# Complex III assembly factor LYRM7 (Lyrm7) in Rattus norvegicus

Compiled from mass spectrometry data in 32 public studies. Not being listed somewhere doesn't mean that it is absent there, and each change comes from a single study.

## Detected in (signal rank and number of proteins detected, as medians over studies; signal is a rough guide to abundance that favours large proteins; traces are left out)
kidney tubules	#870 of 5900 (1 study)
heart	#1100 of 4200 (9 studies, middle half 910 to 1300)
glomerulus	#1500 of 6200 (1 study)
kidney	#1700 of 5100 (5 studies, 1300 to 2800)
left ventricle	#1700 of 5400 (1 study)
right ventricle	#1800 of 5300 (1 study)
heart left ventricle	#1600 of 3600 (2 studies, 790 to 2300)
atrial cardiomyocytes	#1800 of 4400 (1 study)
left atrium	#2100 of 5600 (1 study)
right atrium	#2300 of 5700 (1 study)
testis	#1600 of 2900 (3 studies, 1500 to 1900)
heart ventricle	#1400 of 2100 (1 study)
hippocampus	#2800 of 8000 (3 studies, 2500 to 4300)
Sertoli cells	#2200 of 4400 (1 study)
spinal cord	#2600 of 6200 (3 studies, 1800 to 3800)
cultured neuronal cells	#2900 of 6300 (1 study)
cerebellum molecular layer	#2600 of 5100 (1 study)
brain	#2800 of 5500 (2 studies, 1900 to 3600)
cerebellar white matter	#2700 of 4900 (1 study)
spermatids	#2700 of 4200 (1 study)
liver	#3200 of 5900 (2 studies, 2700 to 3800)
spermatocytes	#2900 of 4300 (1 study)
INS-1E cells	#4900 of 10000 (1 study)
neurointermediate lobe of pituitary	#4300 of 7400 (2 studies, 4200 to 4400)

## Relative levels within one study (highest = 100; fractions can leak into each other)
kidney 100, testis 95, skeletal muscle 36, lung 7

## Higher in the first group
angiotumoroids of primary rat breast tumor cells co-cultured with adipose-derived microvascular fragments in low-attachment culture vs spheroids of rat adipose-derived microvascular fragments grown in low-attachment culture; angiotumoroid (tumor cells plus microvascular fragments) vs microvascular fragment spheroid: 1.7x (n=4)
liver of rats; ZSF1 obese HFpEF vs WKY control: 1.9x (n=5)

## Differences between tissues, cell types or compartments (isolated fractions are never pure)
Rattus norvegicus INS-1E cells; nucleus vs total lysate: 7.4x lower (n=3)
Rattus norvegicus; tubules vs glomeruli, after ex vivo perifusion: 2.7x higher (n=3)
Rattus norvegicus; lung vs kidney: 14x lower (n=4)
Rattus norvegicus; skeletal muscle vs heart: 3x lower (n=8, technical repeats)
Rattus norvegicus; leg muscle vs kidney: 2.5x lower (n=4)